Title: Equus caballus Superoxide dismutase (SOD3)

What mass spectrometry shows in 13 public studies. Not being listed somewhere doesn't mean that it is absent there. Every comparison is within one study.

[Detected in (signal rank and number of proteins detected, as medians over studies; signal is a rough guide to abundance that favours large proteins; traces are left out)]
- seminal plasma; no. 15 of 550 (1 study)
- superficial digital flexor tendon; no. 52 of 4600 (1 study)
- deep digital flexor tendon; no. 54 of 3900 (1 study)
- common digital extensor tendon; no. 71 of 3800 (1 study)
- articular cartilage; no. 68 of 3000 (1 study)
- uterine fluid; no. 31 of 360 (1 study)
- dental pulp; no. 130 of 880 (1 study)
- sperm; no. 68 of 190 (2 studies, 62 to 73)
- right atrium; no. 360 of 3000 (1 study)
- left atrium; no. 360 of 2800 (2 studies, 220 to 500)
- synovial fluid; no. 200 of 420 (2 studies, 110 to 280)
- endometrium; no. 580 of 2000 (1 study)
- left ventricle; no. 670 of 2700 (1 study)

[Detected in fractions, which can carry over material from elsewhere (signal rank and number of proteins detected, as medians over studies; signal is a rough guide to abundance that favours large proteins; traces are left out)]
- myofibroblasts, culture medium; no. 180 of 610 (1 study)